**Actl6a, Actin-like protein 6A, Mus musculus (entries 1 to 187 of 375)**

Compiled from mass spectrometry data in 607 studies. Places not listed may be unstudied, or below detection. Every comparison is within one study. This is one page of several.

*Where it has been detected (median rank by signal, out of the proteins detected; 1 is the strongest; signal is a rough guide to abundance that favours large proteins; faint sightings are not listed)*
cancer-associated fibroblasts	no. 240 of 5500 (1 study)
CLU177 cells	no. 240 of 4100 (1 study)
orthotopic ovarian tumor	no. 130 of 930 (1 study)
retinal progenitor cells	no. 360 of 4700 (1 study)
pancreatic cancer cells	no. 440 of 7100 (1 study)
NSC-34 cells	no. 450 of 6300 (1 study)
cardiac outflow tract	no. 540 of 6200 (1 study)
neuroblastoma tumor	no. 640 of 8200 (2 studies, 550 to 730)
gastruloids	no. 510 of 5000 (1 study)
pluripotent stem cells	no. 600 of 7000 (1 study)
head	no. 560 of 5800 (1 study)
round spermatids	no. 600 of 6100 (2 studies, 570 to 640)
spleen T cells	no. 460 of 3300 (1 study)
spleen B cells	no. 620 of 5900 (2 studies, 540 to 690)
preCFU-E bone marrow progenitors	no. 550 of 4400 (1 study)
B cells	no. 640 of 6000 (3 studies, 520 to 1500)
thymus	no. 730 of 7800 (3 studies, 590 to 1200)
posterior presomitic mesoderm	no. 710 of 7400 (1 study)
spermatocytes	no. 710 of 7000 (1 study)
pre-B cells	no. 470 of 3000 (2 studies, 370 to 570)
bone marrow pro/pre-B cells	no. 560 of 4200 (1 study)
CGR8 cells	no. 670 of 6000 (1 study)
embryonic stem cells	no. 620 of 4900 (26 studies, middle half 510 to 760)
preMegE bone marrow progenitors	no. 580 of 4200 (1 study)
mIMCD-3 cells	no. 640 of 5100 (2 studies, 610 to 670)
lineage-negative bone marrow cells	no. 580 of 4000 (1 study)
marginal zone B cells	no. 640 of 4900 (1 study)
splenic marginal zone B cells	no. 640 of 4900 (1 study)
somites	no. 800 of 7500 (1 study)
Hoxb8 progenitor cells	no. 640 of 4800 (1 study)
anterior presomitic mesoderm	no. 810 of 7500 (1 study)
CD4+ T cells	no. 730 of 6100 (9 studies, middle half 600 to 870)
spermatogonia	no. 720 of 5900 (2 studies, 640 to 810)
pancreatic epithelial cells	no. 690 of 5400 (1 study)
microglia	no. 730 of 6000 (9 studies, middle half 580 to 910)
activated B cells	no. 840 of 7800 (2 studies, 820 to 860)
iKras PDAC cells	no. 690 of 5100 (1 study)
muscle stem cells	no. 740 of 5900 (2 studies, 690 to 800)
neocortex	no. 710 of 5100 (1 study)
J774A.1 cells	no. 780 of 5900 (1 study)
spinal cord macrophages	no. 960 of 8400 (1 study)
blood progenitor cells	no. 950 of 8300 (1 study)
CD8+ T cells	no. 890 of 6500 (15 studies, middle half 770 to 1100)
MutuDC cells	no. 890 of 6400 (1 study)
fetal liver HSPCs	no. 700 of 3800 (1 study)
N9 microglia	no. 910 of 6300 (1 study)
C2C12 myoblasts	no. 480 of 1700 (1 study)
glomeruli	no. 1100 of 9700 (1 study)
Th2 cells	no. 990 of 7200 (2 studies, 440 to 1500)
spinal cord neural stem cells	no. 860 of 5400 (1 study)
forearm bone	no. 950 of 6400 (1 study)
femur	no. 730 of 3700 (2 studies, 580 to 880)
pelvis	no. 940 of 6100 (1 study)
Hepa 1-6 cells	no. 940 of 6100 (2 studies, 940 to 950)
T cells	no. 860 of 5100 (4 studies, 460 to 1200)
kidney medullary cells	no. 780 of 4200 (1 study)
Neuro-2a cells	no. 880 of 5200 (4 studies, 690 to 960)
Ba/F3 cells	no. 860 of 4900 (3 studies, 700 to 1100)
naive CD4+ T cells	no. 730 of 3500 (4 studies, 580 to 780)
ovary	no. 1000 of 6900 (2 studies, 890 to 1200)
activated T cells	no. 590 of 2300 (1 study)
embryonic cerebral cortex	no. 990 of 6200 (2 studies, 640 to 1400)
lung fibroblasts	no. 1100 of 7100 (1 study)
C2C12 cells	no. 1000 of 6100 (2 studies, 590 to 1400)
Pfa1 cells	no. 830 of 4100 (1 study)
natural killer cells	no. 880 of 4600 (2 studies, 820 to 940)
leukemia stem cells	no. 1000 of 6100 (2 studies, 870 to 1200)
MEF cells	no. 960 of 5100 (1 study)
mast cells	no. 1100 of 6600 (1 study)
neural stem cells	no. 810 of 3600 (4 studies, 460 to 1400)
AML cells	no. 1000 of 5600 (1 study)
tail tendon	no. 660 of 2300 (1 study)
T-cell blasts	no. 880 of 4100 (1 study)
IMG microglial cells	no. 1200 of 7700 (2 studies, 920 to 1500)
B16 cells	no. 1000 of 5600 (1 study)
cortical astrocytes	no. 1100 of 6500 (1 study)
testis	no. 1000 of 5500 (8 studies, middle half 950 to 1100)
calvaria	no. 950 of 4600 (1 study)
fibroblasts	no. 1100 of 6400 (2 studies, 830 to 1400)
hematopoietic stem cells	no. 550 of 1500 (3 studies, 440 to 660)
cytotoxic T cells	no. 1200 of 6600 (5 studies, 990 to 1400)
spleen	no. 1100 of 6100 (13 studies, middle half 960 to 1300)
naive CD8+ T cells	no. 990 of 4700 (2 studies, 810 to 1200)
primary myoblasts	no. 1000 of 5000 (2 studies, 960 to 1100)
embryo head	no. 1200 of 7400 (1 study)
rod photoreceptors	no. 470 of 1100 (1 study)
neural retina	no. 1200 of 6200 (2 studies, 880 to 1500)
splenic CD4+ T cells	no. 610 of 1700 (1 study)
AML12 cells	no. 960 of 4100 (3 studies, 880 to 1100)
Hoxb8-FL cells	no. 760 of 2600 (1 study)
hematopoietic progenitor cells	no. 1200 of 6600 (1 study)
neural progenitor cells	no. 750 of 2400 (3 studies, 700 to 800)
intestinal epithelial cells	no. 1300 of 7300 (1 study)
lymph node T cells	no. 1300 of 7000 (1 study)
liver endothelial cells	no. 1000 of 4100 (1 study)
LLC cells	no. 1200 of 5500 (1 study)
jejunum	no. 1200 of 5400 (3 studies, 1100 to 1500)
small cell lung cancer cells	no. 1200 of 5700 (1 study)
inhibitory forebrain neurons	no. 970 of 3800 (1 study)
spinal cord stem cell cultures	no. 1100 of 4900 (1 study)
NCU10K cells	no. 960 of 3600 (1 study)
bEnd.3 cells	no. 1200 of 5300 (2 studies, 1100 to 1200)
hepatoma cells	no. 1500 of 8600 (1 study)
peritoneal mast cells	no. 1100 of 4700 (1 study)
bone marrow	no. 1100 of 4400 (4 studies, 970 to 1600)
ML-1 cells	no. 1300 of 7000 (1 study)
cortical cultures (Mus musculus with Human alphaherpesvirus 1)	no. 1000 of 4100 (1 study)
lung adenocarcinoma cells	no. 1200 of 5500 (1 study)
induced regulatory T cells	no. 990 of 3800 (1 study)
adipose tissue	no. 1300 of 6500 (1 study)
MH22a cells	no. 1300 of 6300 (1 study)
granulosa cells	no. 930 of 3200 (1 study)
cortical thymic epithelial cells	no. 890 of 2900 (1 study)
astrocytes	no. 1400 of 6800 (2 studies, 940 to 1800)
embryo	no. 1200 of 5400 (2 studies, 590 to 1900)
small intestine	no. 1300 of 6000 (2 studies, 1200 to 1400)
γδT17 cells	no. 1300 of 6100 (1 study)
morula	no. 1100 of 4300 (2 studies, 660 to 1600)
splenic red pulp macrophages	no. 1400 of 6400 (1 study)
immortalized macrophages	no. 1000 of 3400 (2 studies, 940 to 1100)
bone marrow stromal cells	no. 490 of 800 (1 study)
large intestine	no. 1500 of 7300 (1 study)
activated splenocytes	no. 1200 of 5000 (1 study)
mesangial cells	no. 1000 of 3500 (1 study)
KPK cells	no. 1100 of 3700 (1 study)
osteoclasts	no. 1000 of 3400 (1 study)
podocytes	no. 1300 of 5500 (2 studies, 1200 to 1400)
cultured microglia	no. 1500 of 7000 (1 study)
NIH-3T3 cells	no. 1200 of 4900 (7 studies, 820 to 2300)
KP-1 cells	no. 1100 of 3600 (1 study)
embryonic fibroblasts	no. 1200 of 5000 (25 studies, middle half 930 to 1400)
LM3 cells	no. 1400 of 5800 (1 study)
3T3-L1 adipocytes	no. 980 of 3000 (1 study)
lung neutrophils	no. 1100 of 4000 (2 studies, 730 to 1500)
blastocyst	no. 1200 of 4400 (3 studies, 1000 to 1200)
RAW264.7 cells	no. 1300 of 5100 (4 studies, 1100 to 1800)
cortical cultures	no. 1200 of 4200 (1 study)
pancreatic cancer organoids	no. 1300 of 5100 (1 study)
intestinal organoids	no. 1200 of 4600 (3 studies, 1200 to 1800)
lung tumor	no. 1300 of 5500 (1 study)
glomerular endothelial cells	no. 1100 of 4000 (1 study)
bone marrow neutrophils	no. 1200 of 4000 (3 studies, 900 to 1300)
peritoneal macrophages	no. 1500 of 6800 (1 study)
Hoxb8-derived neutrophils	no. 1100 of 3900 (1 study)
peritoneal exudate cells	no. 1300 of 4700 (1 study)
BMA3.1A7 cells	no. 1400 of 5500 (1 study)
LSK hematopoietic stem and progenitor cells	no. 730 of 1500 (1 study)
tenocytes	no. 1500 of 6200 (1 study)
liver-recruited macrophages	no. 1300 of 4600 (1 study)
colon epithelium (Mus musculus with Citrobacter rodentium)	no. 1500 of 6300 (1 study)
bone marrow monocytes	no. 1200 of 4100 (1 study)
lung	no. 1500 of 6000 (16 studies, middle half 1200 to 1800)
back skin	no. 1200 of 3600 (1 study)
blood basophils	no. 1200 of 3700 (1 study)
Th17 cells	no. 1300 of 4600 (2 studies, 810 to 1800)
BV-2 cells	no. 1500 of 6000 (5 studies, 1100 to 1800)
gonadal white adipocytes	no. 1700 of 7600 (1 study)
muscle satellite cells	no. 1000 of 2700 (1 study)
colon crypt stem cells	no. 800 of 1600 (1 study)
macrophages	no. 1500 of 5500 (2 studies, 920 to 2100)
nucleus pulposus	no. 1300 of 4300 (1 study)
paw skin	no. 1700 of 6900 (2 studies, 1500 to 1900)
stomach	no. 1800 of 7700 (3 studies, 1600 to 2000)
retina	no. 1100 of 3100 (13 studies, middle half 930 to 1400)
Paneth cells	no. 1400 of 4600 (1 study)
alveolar type 2 cells	no. 1300 of 3700 (1 study)
Paneth cells (Mus musculus with Salmonella enterica)	no. 1400 of 4600 (1 study)
kidney glomerulus	no. 2000 of 8800 (1 study)
bone marrow-derived macrophages	no. 1400 of 4300 (12 studies, middle half 1200 to 1600)
E0771 cells	no. 1600 of 6000 (1 study)
cortical GFP-negative cells	no. 1300 of 3900 (2 studies, 1000 to 1600)
colon epithelial cells	no. 1500 of 4700 (5 studies, 840 to 1800)
Y1 cells	no. 1300 of 3400 (1 study)
EpH4 cells	no. 910 of 1800 (1 study)
colon absorptive progenitor cells	no. 880 of 1600 (1 study)
dorsal root ganglion macrophages	no. 940 of 1900 (1 study)
forepaw	no. 1300 of 3500 (1 study)
preosteoclasts	no. 1600 of 5600 (1 study)
small intestine epithelium	no. 1400 of 4200 (2 studies, 1100 to 1800)
lung tumor-derived cells	no. 940 of 1800 (1 study)
mammary tumor cells	no. 1200 of 2800 (2 studies, 800 to 1500)
colon secretory progenitor cells	no. 760 of 1100 (1 study)
B16-F10 cells	no. 1900 of 7400 (1 study)
cecal submucosal edema	no. 1000 of 2100 (1 study)
Hoxb8-derived macrophages	no. 1600 of 5100 (2 studies, 1300 to 2000)
glomerulus	no. 1500 of 4200 (5 studies, 700 to 2900)
thoracic aorta	no. 2100 of 7900 (1 study)